# trans-3-Hydroxycotinine

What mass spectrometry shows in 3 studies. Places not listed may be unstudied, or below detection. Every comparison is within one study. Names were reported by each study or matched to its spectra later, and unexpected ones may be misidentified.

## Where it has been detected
urine (Homo sapiens); 1 study
feces (Homo sapiens); 1 study
blood plasma (Homo sapiens); 1 study

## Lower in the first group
age 2 months vs birth — feces of infants and young children — 3.3× (n=40)
age 6 months vs birth — feces of infants and young children — 3.7× (n=40)
age 24 months vs birth — feces of infants and young children — 4.3× (n=40)